Proteins in polysome fractions from young wild-type Caenorhabditis elegans (rows 1–195 of 2927)

Whole young adult wild-type C. elegans were lysed and separated by sucrose-gradient fractionation. The proteins in the heavy polysome fractions, where mRNAs carry several ribosomes during active translation, were identified by label-free mass spectrometry. The sample serves as the wild-type reference for studying how GCN1, a ribosome collision sensor, shapes translation.

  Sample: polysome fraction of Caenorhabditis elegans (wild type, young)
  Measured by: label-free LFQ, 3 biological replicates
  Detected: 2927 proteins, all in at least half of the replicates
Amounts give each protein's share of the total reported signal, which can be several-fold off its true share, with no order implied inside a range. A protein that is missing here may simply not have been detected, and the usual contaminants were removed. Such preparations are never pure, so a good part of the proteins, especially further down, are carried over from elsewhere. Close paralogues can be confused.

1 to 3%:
gene_name,description
act-3/act-1,Actin-3
ant-1.1,ADP/ATP translocase
atp-1,"ATP synthase subunit alpha, mitochondrial"
atp-2,"ATP synthase subunit beta, mitochondrial"
rpl-3,Large ribosomal subunit protein uL3
rpl-4,Large ribosomal subunit protein uL4
rpl-5,Large ribosomal subunit protein uL18
rpl-7,Large ribosomal subunit protein uL30
rplp-0,Large ribosomal subunit protein uL10
rps-0,Small ribosomal subunit protein uS2
rps-3A,Small ribosomal subunit protein eS1
rps-4,Small ribosomal subunit protein eS4
vdac-1,Probable voltage-dependent anion-selective channel

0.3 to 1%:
gene_name,protein_name
atp-3,Oligomycin sensitivity conferral protein
atp-4,"ATP synthase-coupling factor 6, mitochondrial"
atp-5,"ATP synthase subunit d, mitochondrial"
CELE_W08E12.7,Peptidase M24 domain-containing protein
eef-1A.1,Elongation factor 1-alpha
eef-2,Elongation factor 2
F46H5.3,Probable arginine kinase F46H5.3
F58F12.1,"ATP synthase subunit delta, mitochondrial"
hsp-1,Heat shock protein hsp-1
icd-1,Transcription factor BTF3 homolog
lec-2,32 kDa GBP
lev-11,Tropomyosin isoforms a/b/d/f
nuo-5,"NADH-ubiquinone oxidoreductase 75 kDa subunit, mitochondrial"
rack-1,Small ribosomal subunit protein RACK1
rpl-10a,Large ribosomal subunit protein uL1
rpl-10L,Large ribosomal subunit protein uL16
rpl-11.1,Large ribosomal subunit protein uL5A
rpl-12,Large ribosomal subunit protein uL11
rpl-13,Large ribosomal subunit protein eL13
rpl-13A,Large ribosomal subunit protein uL13
rpl-15,Large ribosomal subunit protein eL15
rpl-17,Large ribosomal subunit protein uL22
rpl-18,Large ribosomal subunit protein eL18
rpl-18A,Large ribosomal subunit protein eL20
rpl-19,Large ribosomal subunit protein eL19
rpl-21,Large ribosomal subunit protein eL21
rpl-22,Large ribosomal subunit protein eL22
rpl-23A.2,Large ribosomal subunit protein uL23B
rpl-24,Large ribosomal subunit protein eL24
rpl-26,Large ribosomal subunit protein uL24
rpl-27a,Large ribosomal subunit protein uL15
rpl-28,Large ribosomal subunit protein eL28
rpl-36,Large ribosomal subunit protein eL36
rpl-6,Large ribosomal subunit protein eL6
rpl-7A,Large ribosomal subunit protein eL8
rpl-8,Large ribosomal subunit protein uL2
rpl-9,Large ribosomal subunit protein uL6
rplp-1,Large ribosomal subunit protein P1
rplp-2.1,Large ribosomal subunit protein P2
rplp-2.2,Large ribosomal subunit protein P2
rps-10,Plectin/eS10 N-terminal domain-containing protein
rps-12,Small ribosomal subunit protein eS12
rps-13,Small ribosomal subunit protein uS15
rps-14,Small ribosomal subunit protein uS11
rps-15,Small ribosomal subunit protein uS19
rps-15a,"Ribosomal Protein, Small subunit"
rps-16,Small ribosomal subunit protein uS9
rps-17,Small ribosomal subunit protein eS17
rps-18,Small ribosomal subunit protein uS13
rps-19,Small ribosomal subunit protein eS19
rps-2,Small ribosomal subunit protein uS5
rps-20,Small ribosomal subunit protein uS10
rps-21,Small ribosomal subunit protein eS21
rps-24,Small ribosomal subunit protein eS24
rps-27,Small ribosomal subunit protein eS27
rps-28,Small ribosomal subunit protein eS28
rps-3,Small ribosomal subunit protein uS3
rps-5,Small ribosomal subunit protein uS7
rps-6,Small ribosomal subunit protein eS6
rps-7,Small ribosomal subunit protein eS7
rps-8,Small ribosomal subunit protein eS8
rps-9,Small ribosomal subunit protein uS4
sip-1,Stress-induced protein 1
ucr-1,"Cytochrome b-c1 complex subunit 1, mitochondrial"

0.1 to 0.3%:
gene_name,protein_name
aco-2,"Probable aconitate hydratase, mitochondrial"
ahcy-1,Adenosylhomocysteinase
aldo-2,Fructose-bisphosphate aldolase 2
anc-1,Nuclear anchorage protein 1
asb-1,"ATP synthase F(0) complex subunit B1, mitochondrial"
asb-2,"ATP synthase F(0) complex subunit B2, mitochondrial"
atad-3,ATPase family AAA domain-containing protein 3
car-1,Protein LSM14 homolog car-1
CELE_F32B5.1,arginine kinase
CELE_F44E5.4,Heat shock protein 70
CELE_F49E2.5,Nucleolar protein 16
CELE_R04F11.2,"ATP synthase F(0) complex subunit e, mitochondrial"
CELE_T02H6.11,Cytochrome b-c1 complex subunit 7
CELE_Y69A2AR.18,F-ATPase gamma subunit
cey-2,CSD domain-containing protein
chc-1,Probable clathrin heavy chain 1
clik-1,Calponin-like protein OV9M
cts-1,"Probable citrate synthase, mitochondrial"
cyc-1,Cytochrome c domain-containing protein
eat-6,Sodium/potassium-transporting ATPase subunit alpha
eef-1B.2,Probable elongation factor 1-beta/1-delta 2
eef-1G,Probable elongation factor 1-gamma
enol-1,Enolase
F01G4.6,"Phosphate carrier protein, mitochondrial"
fib-1,rRNA 2'-O-methyltransferase fibrillarin
fln-1,Calponin-homology (CH) domain-containing protein
gpd-3/gpd-2,Glyceraldehyde-3-phosphate dehydrogenase 3
his-48/his-41,Probable histone H2B 4
hsp-3,Heat shock 70 kDa protein C
hsp-60,"Chaperonin homolog Hsp-60, mitochondrial"
hsp-90,Heat shock protein 90
icd-2,Nascent polypeptide-associated complex subunit alpha
icl-1,Bifunctional glyoxylate cycle protein
immt-1,MICOS complex subunit MIC60-1
isp-1,"Cytochrome b-c1 complex subunit Rieske, mitochondrial"
lec-1,32 kDa beta-galactoside-binding lectin
mdh-2,"Malate dehydrogenase, mitochondrial"
mlc-2,Myosin regulatory light chain 2
mlc-3,"Myosin, essential light chain"
nduv-2,"Probable NADH dehydrogenase [ubiquinone] flavoprotein 2, mitochondrial"
nmy-2,Myosin-11
nol-56,Nucleolar protein 56
nol-58,Nop domain-containing protein
nuo-4,"NADH dehydrogenase [ubiquinone] 1 alpha subcomplex subunit 10, mitochondrial"
pck-2,Phosphoenolpyruvate carboxykinase [GTP]
pdi-1,Protein disulfide-isomerase 1
pdi-2,Protein disulfide-isomerase 2
pdi-3,Protein disulfide-isomerase
phb-1,Mitochondrial prohibitin complex protein 1
phb-2,Mitochondrial prohibitin complex protein 2
pyc-1,Pyruvate carboxylase 1
ret-1,Reticulon-like protein
rpl-14,Large ribosomal subunit protein eL14
rpl-23,Large ribosomal subunit protein uL14
rpl-23A.1,Large ribosomal subunit protein uL23A
rpl-27,Large ribosomal subunit protein eL27
rpl-30,Large ribosomal subunit protein eL30
rpl-31,Large ribosomal subunit protein eL31
rpl-32,60S ribosomal protein L32
rpl-34,Large ribosomal subunit protein eL34
rpl-35,Large ribosomal subunit protein uL29
rpl-35A,Large ribosomal subunit protein eL33
rpl-36A,Large ribosomal subunit protein eL42
rpl-37.2,Large ribosomal subunit protein eL37
rps-11,Small ribosomal subunit protein uS17
rps-23,Small ribosomal subunit protein uS12
rps-25,Small ribosomal subunit protein eS25
rps-26,Small ribosomal subunit protein eS26
sca-1,Calcium-transporting ATPase
sdha-1,"Succinate dehydrogenase [ubiquinone] flavoprotein subunit, mitochondrial"
sdhb-1,"Succinate dehydrogenase [ubiquinone] iron-sulfur subunit, mitochondrial"
tba-2,Tubulin alpha-2 chain
tbb-2,Tubulin beta-2 chain
tcc-1,Ribosome-binding protein 1
trap-4,Translocon-associated protein subunit delta
tsn-1,Staphylococcal nuclease domain-containing protein 1
ubq-2/ubq-1,Ubiquitin-ribosomal protein eL40 fusion protein
ucr-2.1,Peptidase_M16 domain-containing protein
ucr-2.2,Peptidase M16 N-terminal domain-containing protein
vgln-1,K Homology domain-containing protein
vig-1,Hyaluronan/mRNA-binding protein domain-containing protein
vit-1,Vitellogenin-1
vit-4,Vitellogenin-4
wah-1,Pyr_redox_2 domain-containing protein

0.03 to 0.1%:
gene,description
act-5,Actin
alh-8,"Probable methylmalonate-semialdehyde/malonate-semialdehyde dehydrogenase [acylating], mitochondrial"
asg-2,"Probable ATP synthase subunit g 2, mitochondrial"
CELE_F29B9.11,Cytochrome c oxidase polypeptide VIIc
CELE_F44E5.1,"ATP synthase subunit e, mitochondrial"
cisd-1,Iron-binding zinc finger CDGSH type domain-containing protein
cox-5A,"Cytochrome c oxidase subunit 5A, mitochondrial"
crt-1,Calreticulin
ctsa-1.1,Serine carboxypeptidase ctsa-1.1
far-2,Fatty-acid and retinol-binding protein 2
gdh-1,Glutamate dehydrogenase
iff-2,Eukaryotic translation initiation factor 5A-2
kdp-1,KASH (Klarsicht/ANC-1/Syne Homology) Domain Protein
lea-1,Plant Late Embryo Abundant (LEA) related
mai-2,"ATPase inhibitor mai-2, mitochondrial"
mask-1,Ankyrin repeat and KH domain-containing protein mask-1
myo-1,Myosin-1
myo-2,Myosin-2
ndua-2,NADH dehydrogenase [ubiquinone] 1 alpha subcomplex subunit 2
ndua-5,Probable NADH dehydrogenase [ubiquinone] 1 alpha subcomplex subunit 5
ndua-8,NADH dehydrogenase [ubiquinone] 1 alpha subcomplex subunit 8
ndub-10,NADH dehydrogenase [ubiquinone] 1 beta subcomplex subunit 10
nduf-11,Complex I-B14.7
nep-17,Peptidase_M13_N domain-containing protein
nex-1,Annexin
nmy-1,Myosin-11
pab-1,Polyadenylate-binding protein
par-5,14-3-3-like protein 1
ribo-1,Dolichyl-diphosphooligosaccharide--protein glycosyltransferase subunit 1
sams-1,Probable S-adenosylmethionine synthase 1
tkt-1,transketolase
trap-1,Translocon-associated protein subunit alpha
vha-12,V-type proton ATPase subunit B 1
vha-13,V-type proton ATPase catalytic subunit A

Large and small ribosomal subunit proteins fill most of the top ranks, as expected for polysomes. Actin and mitochondrial proteins such as ATP synthase subunits, the ADP/ATP translocase and VDAC also rank highly, so this is a crude fraction that carries other large or abundant complexes along with ribosomes.